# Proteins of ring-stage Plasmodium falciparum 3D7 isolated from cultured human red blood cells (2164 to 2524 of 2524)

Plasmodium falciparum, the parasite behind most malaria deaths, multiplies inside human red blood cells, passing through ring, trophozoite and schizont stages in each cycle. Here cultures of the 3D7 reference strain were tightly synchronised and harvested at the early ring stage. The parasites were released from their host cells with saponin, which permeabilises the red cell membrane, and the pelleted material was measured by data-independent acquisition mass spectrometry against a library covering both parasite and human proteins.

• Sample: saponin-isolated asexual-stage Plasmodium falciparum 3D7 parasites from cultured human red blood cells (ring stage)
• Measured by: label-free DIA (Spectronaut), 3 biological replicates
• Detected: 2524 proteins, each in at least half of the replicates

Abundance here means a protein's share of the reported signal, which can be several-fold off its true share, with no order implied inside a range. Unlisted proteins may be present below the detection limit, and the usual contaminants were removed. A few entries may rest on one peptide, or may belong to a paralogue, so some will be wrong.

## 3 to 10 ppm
• ACSL6 Long-chain-fatty-acid--CoA ligase 6 from Homo sapiens
• G6PD Glucose-6-phosphate 1-dehydrogenase from Homo sapiens
• GDI2 Rab GDP dissociation inhibitor beta from Homo sapiens
• GLRX Glutaredoxin-1 from Homo sapiens
• GSR Glutathione reductase, mitochondrial from Homo sapiens
• NIF3L1 NIF3-like protein 1 from Homo sapiens
• NME1/NME2 Nucleoside diphosphate kinase A from Homo sapiens
• PF3D7_0106400 pre-rRNA-processing protein TSR2, putative
• PF3D7_0107800 double-strand break repair protein MRE11
• PF3D7_0109200 cleavage and polyadenylation specificity factor subunit 5, putative
• PF3D7_0109400 tubulin-specific chaperone a, putative
• PF3D7_0203400 conserved Plasmodium protein, unknown function
• PF3D7_0203900 5'-3' exonuclease, N-terminal resolvase-like domain, putative
• PF3D7_0206900 merozoite surface protein 5
• PF3D7_0215000 acyl-CoA synthetase
• PF3D7_0217400 conserved protein, unknown function
• PF3D7_0221200 Plasmodium exported protein (hyp15), unknown function
• PF3D7_0223400 rifin
• PF3D7_0302100 serine/threonine protein kinase
• PF3D7_0305000 elongation factor Ts
• PF3D7_0310500 ATP-dependent RNA helicase DHX57, putative
• PF3D7_0317500 kinesin-5
• PF3D7_0318900 conserved protein, unknown function
• PF3D7_0321100 conserved Plasmodium protein, unknown function
• PF3D7_0321900 cyclic amine resistance locus protein
• PF3D7_0322100 mRNA-capping enzyme subunit beta
• PF3D7_0322700 conserved Plasmodium protein, unknown function
• PF3D7_0403100 regulator of chromosome condensation, putative
• PF3D7_0416000 RNA-binding protein, putative
• PF3D7_0505000 MMS19-like protein, putative
• PF3D7_0509300 conserved Plasmodium protein, unknown function
• PF3D7_0520600 bis(5'-nucleosyl)-tetraphosphatase
• PF3D7_0527100 ubiquitin-conjugating enzyme E2 N, putative
• PF3D7_0528800 nucleolar preribosomal GTPase, putative
• PF3D7_0618600 rhomboid protease ROM10
• PF3D7_0621300 mRNA-binding protein PUF3
• PF3D7_0625700 conserved protein, unknown function
• PF3D7_0629700 SET domain protein, putative
• PF3D7_0630400 conserved Plasmodium protein, unknown function
• PF3D7_0704000 conserved Plasmodium membrane protein, unknown function
• PF3D7_0704800 protein phosphatase PPM12, putative
• PF3D7_0708300 EKC/KEOPS complex subunit BUD32
• PF3D7_0715200 conserved Plasmodium protein, unknown function
• PF3D7_0720500 conserved Plasmodium protein, unknown function
• PF3D7_0722600 U3 small nucleolar RNA-associated protein 7, putative
• PF3D7_0723300 conserved protein, unknown function
• PF3D7_0723900 RNA-binding protein, putative
• PF3D7_0727900 conserved Plasmodium protein, unknown function
• PF3D7_0803000 peptidyl-prolyl cis-trans isomerase
• PF3D7_0803600 conserved Plasmodium protein, unknown function
• PF3D7_0804000 cactin homolog, putative
• PF3D7_0813600 translation initiation factor SUI1, putative
• PF3D7_0821200 conserved protein, unknown function
• PF3D7_0826500 ubiquitin conjugation factor E4 B, putative
• PF3D7_0829100 coiled-coil domain-containing protein 124, putative
• PF3D7_0904500 prefoldin subunit 4, putative
• PF3D7_0913700 conserved Plasmodium protein, unknown function
• PF3D7_0914500 conserved Plasmodium protein, unknown function
• PF3D7_0918300 eukaryotic translation initiation factor 3 subunit F, putative
• PF3D7_1001000 Plasmodium exported protein (hyp12), unknown function
• PF3D7_1001900 Plasmodium exported protein (hyp16), unknown function
• PF3D7_1005500 regulator of nonsense transcripts 1, putative
• PF3D7_1008500 protein GPR89, putative
• PF3D7_1012300 cytochrome b-c1 complex subunit 7, putative
• PF3D7_1013600 conserved Plasmodium protein, unknown function
• PF3D7_1015800 ribonucleoside-diphosphate reductase small chain, putative
• PF3D7_1024200 RNA-binding protein, putative
• PF3D7_1103600 actin-like protein, putative
• PF3D7_1113700 glyoxalase I
• PF3D7_1117900 conserved Plasmodium protein, unknown function
• PF3D7_1118100 AP-1 complex subunit sigma, putative
• PF3D7_1119400 ubiquitin-protein ligase, putative
• PF3D7_1119900 protein transport protein SEC16, putative
• PF3D7_1122400 conserved Plasmodium protein, unknown function
• PF3D7_1123100 calcium-dependent protein kinase 7
• PF3D7_1123300 RING zinc finger protein, putative
• PF3D7_1125500 small nuclear ribonucleoprotein Sm D1, putative
• PF3D7_1125900 XTBD domain-containing protein, putative
• PF3D7_1136400 signal recognition particle subunit SRP72, putative
• PF3D7_1142400 coproporphyrinogen-III oxidase
• PF3D7_1142800 ATP synthase-associated protein, putative
• PF3D7_1201100 RESA-like protein with PHIST and DnaJ domains
• PF3D7_1201900 conserved protein, unknown function
• PF3D7_1209300 telomere repeat-binding zinc finger protein
• PF3D7_1210600 conserved Plasmodium protein, unknown function
• PF3D7_1212900 bromodomain protein 2, putative
• PF3D7_1216000 serine--tRNA ligase, putative
• PF3D7_1218600 arginine--tRNA ligase
• PF3D7_1226400 conserved Plasmodium protein, unknown function
• PF3D7_1230500 WD repeat-containing protein, putative
• PF3D7_1233900 sentrin-specific protease 1
• PF3D7_1239200 AP2 domain transcription factor, putative
• PF3D7_1245900 ankyrin-repeat protein, putative
• PF3D7_1301700 CX3CL1-binding protein 2
• PF3D7_1308100 CCAAT-binding transcription factor, putative
• PF3D7_1309400 HORMA domain protein, putative
• PF3D7_1316500 pre-mRNA-processing factor 40, putative
• PF3D7_1318700 conserved protein, unknown function
• PF3D7_1319400 conserved Plasmodium protein, unknown function
• PF3D7_1324100 conserved Plasmodium membrane protein, unknown function
• PF3D7_1343100 conserved Plasmodium protein, unknown function
• PF3D7_1347400 conserved Plasmodium protein, unknown function
• PF3D7_1352800 vacuolar fusion protein MON1, putative
• PF3D7_1360100 RNA-binding protein, putative
• PF3D7_1360700 E3 SUMO-protein ligase PIAS, putative
• PF3D7_1366800 phosphatidylserine synthase, putative
• PF3D7_1401800 choline kinase
• PF3D7_1403900 serine/threonine protein phosphatase CPPED1, putative
• PF3D7_1405000 conserved Plasmodium protein, unknown function
• PF3D7_1409900 cytidine diphosphate-diacylglycerol synthase
• PF3D7_1412300 nuclear transport factor 2, putative
• PF3D7_1420900 mannose-1-phosphate guanyltransferase, putative
• PF3D7_1430100 serine/threonine protein phosphatase 2A activator
• PF3D7_1432000 syntaxin, Qa-SNARE family
• PF3D7_1432900 SF-assemblin, putative
• PF3D7_1438600 conserved protein, unknown function
• PF3D7_1443000 serine/threonine protein kinase
• PF3D7_1451300 E3 SUMO-protein ligase NSE2, putative
• PF3D7_1453200 conserved Plasmodium protein, unknown function
• PF3D7_1472900 dihydroorotase, putative
• PF3D7_API02900 elongation factor Tu
• PSMB1 Proteasome subunit beta type-1 from Homo sapiens
• SERPINB1 Leukocyte elastase inhibitor from Homo sapiens
• SLC16A1 Monocarboxylate transporter 1 from Homo sapiens
• STXBP2 Syntaxin-binding protein 2 from Homo sapiens

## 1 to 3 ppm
• ADCY3 Adenylate cyclase type 3 from Homo sapiens
• CD59 CD59 glycoprotein from Homo sapiens
• ELOB Elongin-B from Homo sapiens
• FAM114A2 Protein FAM114A2 from Homo sapiens
• GSS Glutathione synthetase from Homo sapiens
• HAGH Hydroxyacylglutathione hydrolase, mitochondrial from Homo sapiens
• NPL N-acetylneuraminate lyase from Homo sapiens
• PF3D7_0103300 conserved protein, unknown function
• PF3D7_0107400 ATP synthase-associated protein, putative
• PF3D7_0108800 mitochondrial carrier protein, putative
• PF3D7_0109800 phenylalanine--tRNA ligase alpha subunit
• PF3D7_0111800 eukaryotic translation initiation factor 4E, putative
• PF3D7_0205600 conserved Plasmodium protein, unknown function
• PF3D7_0209200 exosome complex component MTR3, putative
• PF3D7_0209400 conserved protein, unknown function
• PF3D7_0212900 arginyl-tRNA--protein transferase
• PF3D7_0213300 conserved protein, unknown function
• PF3D7_0215800 origin recognition complex subunit 5
• PF3D7_0216400 vacuolar protein sorting-associated protein 45
• PF3D7_0220600 Plasmodium exported protein (hyp9), unknown function
• PF3D7_0300900 stevor-like
• PF3D7_0301600 Plasmodium exported protein (hyp1), unknown function
• PF3D7_0302700 CDGSH iron-sulfur domain-containing protein, putative
• PF3D7_0304500 1-cys-glutaredoxin-like protein-1
• PF3D7_0306200 activator of Hsp90 ATPase
• PF3D7_0306500 cytochrome c oxidase subunit ApiCOX35, putative
• PF3D7_0309300 N2227-like protein, putative
• PF3D7_0314700 RING finger protein RNF1
• PF3D7_0315400 conserved Plasmodium protein, unknown function
• PF3D7_0319900 conserved protein, unknown function
• PF3D7_0320500 nicotinamidase, putative
• PF3D7_0323500 survival motor neuron-like protein
• PF3D7_0323800 conserved Plasmodium protein, unknown function
• PF3D7_0403600 conserved Plasmodium protein, unknown function
• PF3D7_0405700 lysine decarboxylase, putative
• PF3D7_0405800 conserved protein, unknown function
• PF3D7_0407900 AAA family ATPase, putative
• PF3D7_0409100 U4/U6 small nuclear ribonucleoprotein PRP31, putative
• PF3D7_0409500 NAD(P)-binding protein, putative
• PF3D7_0410300 protein phosphatase PPM1, putative
• PF3D7_0412000 LITAF-like zinc finger protein, putative
• PF3D7_0414200 calmodulin-like protein
• PF3D7_0415700 conserved Plasmodium protein, unknown function
• PF3D7_0416700 CDGSH iron-sulfur domain-containing protein, putative
• PF3D7_0418700 RNA-binding protein NOB1, putative
• PF3D7_0502900 Tim10/DDP family zinc finger protein, putative
• PF3D7_0503100 4-diphosphocytidyl-2-C-methyl-D-erythritol kinase, putative
• PF3D7_0503200 conserved Plasmodium protein, unknown function
• PF3D7_0510100 conserved protein, unknown function
• PF3D7_0512500 conserved Plasmodium protein, unknown function
• PF3D7_0514100 ATP-dependent DNA helicase UvrD
• PF3D7_0516800 AP2 domain transcription factor AP2-O2, putative
• PF3D7_0517900 zinc finger protein, putative
• PF3D7_0518000 NOSIP domain-containing protein, putative
• PF3D7_0519600 zinc finger protein, putative
• PF3D7_0520300 U6 snRNA-associated Sm-like protein LSm2, putative
• PF3D7_0520500 phosphomethylpyrimidine kinase, putative
• PF3D7_0520800 conserved protein, unknown function
• PF3D7_0521400 conserved protein, unknown function
• PF3D7_0522200 transcription initiation factor TFIID subunit 10, putative
• PF3D7_0602200 MYND-type zinc finger protein, putative
• PF3D7_0602400 elongation factor G
• PF3D7_0603800 centrosomal protein CEP76, putative
• PF3D7_0605800 DNA repair protein RAD50, putative
• PF3D7_0610500 peptidyl-tRNA hydrolase PTRHD1, putative
• PF3D7_0611800 conserved Plasmodium protein, unknown function
• PF3D7_0613500 AP-3 complex subunit beta, putative
• PF3D7_0615600 zinc finger protein, putative
• PF3D7_0616100 conserved Plasmodium protein, unknown function
• PF3D7_0619700 conserved protein, unknown function
• PF3D7_0620700 DnaJ protein, putative
• PF3D7_0621100 conserved Plasmodium protein, unknown function
• PF3D7_0622200 radical SAM protein, putative
• PF3D7_0623900 ribonuclease H2 subunit A, putative
• PF3D7_0626200 conserved Plasmodium protein, unknown function
• PF3D7_0626400 CRAL/TRIO domain-containing protein, putative
• PF3D7_0630300 DNA polymerase epsilon catalytic subunit A, putative
• PF3D7_0702900 centrin, putative
• PF3D7_0704200 tRNA m5C-methyltransferase, putative
• PF3D7_0705100 conserved Plasmodium protein, unknown function
• PF3D7_0716400 transcription initiation factor IIA subunit 1, putative
• PF3D7_0720200 conserved protein, unknown function
• PF3D7_0721400 rhoptry protein, putative
• PF3D7_0728600 RING zinc finger protein, putative
• PF3D7_0728800 conserved Plasmodium protein, unknown function
• PF3D7_0730500 conserved Plasmodium protein, unknown function
• PF3D7_0802000 glutamate dehydrogenase, putative
• PF3D7_0804600 tRNA pseudouridine synthase, putative
• PF3D7_0807200 conserved Plasmodium membrane protein, unknown function
• PF3D7_0808100 AP-3 complex subunit delta, putative
• PF3D7_0811000 cullin-1, putative
• PF3D7_0811500 histone-arginine methyltransferase CARM1, putative
• PF3D7_0812100 proteasome activator complex subunit 4, putative
• PF3D7_0817300 conserved Plasmodium protein, unknown function
• PF3D7_0818500 zinc finger protein, putative
• PF3D7_0824200 conserved Plasmodium protein, unknown function
• PF3D7_0825000 conserved Plasmodium protein, unknown function
• PF3D7_0826900 conserved Plasmodium protein, unknown function
• PF3D7_0827300 conserved Plasmodium protein, unknown function
• PF3D7_0904600 ubiquitin specific protease, putative
• PF3D7_0906500 arginase
• PF3D7_0908400 conserved Plasmodium protein, unknown function
• PF3D7_0909900 helicase SKI2W, putative
• PF3D7_0910200 conserved Plasmodium protein, unknown function
• PF3D7_0915000 type II NADH:ubiquinone oxidoreductase
• PF3D7_0915100 SUMO-conjugating enzyme UBC9
• PF3D7_0916500 ubiquitin fusion degradation protein 1
• PF3D7_0917500 conserved protein, unknown function
• PF3D7_0920900 U4/U6 snRNA-associated-splicing factor, putative
• PF3D7_0922800 conserved Plasmodium protein, unknown function
• PF3D7_0923200 nitric oxide synthase, putative
• PF3D7_0924100 conserved Plasmodium protein, unknown function
• PF3D7_0924300 thiamine pyrophosphokinase
• PF3D7_0925700 histone deacetylase 1
• PF3D7_0932800 importin alpha re-exporter, putative
• PF3D7_1001400 exported lipase 1
• PF3D7_1001700 Plasmodium exported protein (PHISTc), unknown function
• PF3D7_1002700 conserved Plasmodium protein, unknown function
• PF3D7_1004200 WD repeat-containing protein, putative
• PF3D7_1006600 phosducin-like protein 3, putative
• PF3D7_1006700 conserved Plasmodium protein, unknown function
• PF3D7_1008000 histone deacetylase 2
• PF3D7_1010100 PI31 domain-containing protein, putative
• PF3D7_1012500 phosphoglucomutase, putative
• PF3D7_1015300 methionine aminopeptidase 1b, putative
• PF3D7_1017100 rhoptry neck protein 12
• PF3D7_1019600 conserved Plasmodium protein, unknown function
• PF3D7_1019700 conserved Plasmodium protein, unknown function
• PF3D7_1027400 DNA-directed RNA polymerase II subunit RPB7, putative
• PF3D7_1028200 RING zinc finger protein, putative
• PF3D7_1029900 conserved Plasmodium protein, unknown function
• PF3D7_1031700 protein phosphatase inhibitor 3
• PF3D7_1033100 S-adenosylmethionine decarboxylase/ornithine decarboxylase
• PF3D7_1104300 conserved Plasmodium protein, unknown function
• PF3D7_1105300 conserved Plasmodium protein, unknown function
• PF3D7_1107700 pescadillo homolog
• PF3D7_1110300 conserved Plasmodium protein, unknown function
• PF3D7_1110700 actin-like protein, putative
• PF3D7_1111800 peptidyl-prolyl cis-trans isomerase, putative
• PF3D7_1112100 conserved Plasmodium protein, unknown function
• PF3D7_1113800 conserved Plasmodium membrane protein, unknown function
• PF3D7_1118000 conserved Plasmodium protein, unknown function
• PF3D7_1118400 haloacid dehalogenase-like hydrolase, putative
• PF3D7_1122500 conserved Plasmodium protein, unknown function
• PF3D7_1126300 DnaJ protein, putative
• PF3D7_1130500 conserved oligomeric Golgi complex subunit 2, putative
• PF3D7_1134300 conserved Plasmodium protein, unknown function
• PF3D7_1203300 TBCC domain-containing protein, putative
• PF3D7_1205700 targeted glyoxalase II
• PF3D7_1206800 conserved Plasmodium protein, unknown function
• PF3D7_1208300 acyl carrier protein, mitochondrial, putative
• PF3D7_1212400 tetratricopeptide repeat protein, putative
• PF3D7_1216400 conserved Plasmodium membrane protein, unknown function
• PF3D7_1216500 male development gene 1
• PF3D7_1217900 PPPDE peptidase domain-containing protein, putative
• PF3D7_1220600 conserved Plasmodium protein, unknown function
• PF3D7_1221000 histone-lysine N-methyltransferase, H3 lysine-4 specific
• PF3D7_1222000 tRNA-splicing ligase RtcB, putative
• PF3D7_1224100 conserved protein, unknown function
• PF3D7_1225700 VAC14 domain-containing protein, putative
• PF3D7_1230400 ATP-dependent protease subunit ClpQ
• PF3D7_1236300 conserved protein, unknown function
• PF3D7_1237400 hydrolase, putative
• PF3D7_1238500 conserved Plasmodium protein, unknown function
• PF3D7_1239500 DNA gyrase subunit B
• PF3D7_1250300 vacuolar protein sorting-associated protein 26, putative
• PF3D7_1250700 transcription initiation factor IIA subunit 2, putative
• PF3D7_1250800 DNA repair protein rhp16, putative
• PF3D7_1252700 Plasmodium exported protein (PHISTb), unknown function
• PF3D7_1304400 PUB domain-containing protein, putative
• PF3D7_1305900 conserved Plasmodium protein, unknown function
• PF3D7_1310800 tetratricopeptide repeat protein, putative
• PF3D7_1311300 ATP synthase subunit gamma, mitochondrial
• PF3D7_1312100 GYF domain-containing protein, putative
• PF3D7_1313700 Maf-like protein, putative
• PF3D7_1315600 CDP-diacylglycerol--inositol 3-phosphatidyltransferase
• PF3D7_1315900 exportin-T, putative
• PF3D7_1320500 SNARE protein, putative
• PF3D7_1323300 N-acetyltransferase, GNAT family, putative
• PF3D7_1326500 conserved Plasmodium protein, unknown function
• PF3D7_1326700 conserved Apicomplexan protein, unknown function
• PF3D7_1327500 conserved protein, unknown function
• PF3D7_1334100 conserved protein, unknown function
• PF3D7_1335700 conserved oligomeric Golgi complex subunit 3, putative
• PF3D7_1336800 nuclear movement protein, putative
• PF3D7_1345300 conserved Plasmodium protein, unknown function
• PF3D7_1345400 conserved Plasmodium protein, unknown function
• PF3D7_1347100 DNA topoisomerase 3, putative
• PF3D7_1347900 conserved Plasmodium protein, unknown function
• PF3D7_1353600 ER lumen protein retaining receptor
• PF3D7_1353800 proteasome subunit alpha type-4, putative
• PF3D7_1356300 ubiquitin-conjugating enzyme E2, putative
• PF3D7_1357500 DNA helicase, putative
• PF3D7_1358500 zinc finger protein, putative
• PF3D7_1364500 exosome complex component RRP45, putative
• PF3D7_1371800 Plasmodium exported protein, unknown function
• PF3D7_1373400 rifin
• PF3D7_1402700 U2 snRNP-associated SURP motif-containing protein, putative
• PF3D7_1406000 RNA-binding protein 8A, putative
• PF3D7_1407300 pre-mRNA-splicing factor 38B, putative
• PF3D7_1408500 conserved Plasmodium protein, unknown function
• PF3D7_1408700 conserved protein, unknown function
• PF3D7_1409200 conserved Plasmodium protein, unknown function
• PF3D7_1411300 DnaJ protein, putative
• PF3D7_1414100 zinc finger protein, putative
• PF3D7_1414600 mRNA-capping enzyme subunit alpha
• PF3D7_1416200 metacaspase-3, putative
• PF3D7_1417600 conserved Plasmodium protein, unknown function
• PF3D7_1417900 ATP synthase-associated protein, putative
• PF3D7_1422500 ERAD-associated E3 ubiquitin-protein ligase HRD1
• PF3D7_1422800 actin-related protein, putative
• PF3D7_1425800 conserved Plasmodium protein, unknown function
• PF3D7_1429900 ADP-dependent DNA helicase RecQ
• PF3D7_1432700 protein-L-isoaspartate(D-aspartate) O-methyltransferase, putative
• PF3D7_1433000 H/ACA ribonucleoprotein complex subunit 3, putative
• PF3D7_1434100 queuine tRNA-ribosyltransferase, putative
• PF3D7_1436800 ATP-dependent Clp protease proteolytic subunit
• PF3D7_1437300 conserved Plasmodium protein, unknown function
• PF3D7_1437400 pantothenate kinase 2, putative
• PF3D7_1439700 leucine carboxyl methyltransferase, putative
• PF3D7_1440400 zinc finger protein, putative
• PF3D7_1443300 U6 snRNA-associated Sm-like protein LSm5, putative
• PF3D7_1443800 pre-mRNA-splicing factor CWC24, putative
• PF3D7_1451200 conserved Plasmodium protein, unknown function
• PF3D7_1456700 conserved Plasmodium protein, unknown function
• PF3D7_1458500 spindle assembly abnormal protein 4, putative
• PF3D7_1460400 ubiquitin carboxyl-terminal hydrolase isozyme L3
• PF3D7_1470600 RAP protein, putative
• PF3D7_1472300 conserved protein, unknown function
• PF3D7_1473100 GTPase-activating protein, putative
• PF3D7_1473500 conserved Plasmodium protein, unknown function
• PF3D7_1477500 Plasmodium exported protein (PHISTb), unknown function
• PF3D7_1478600 EMP1-trafficking protein
• RABGEF1 Rab5 GDP/GTP exchange factor from Homo sapiens
• SLC40A1 Ferroportin from Homo sapiens
• TXNRD1 Thioredoxin reductase 1, cytoplasmic from Homo sapiens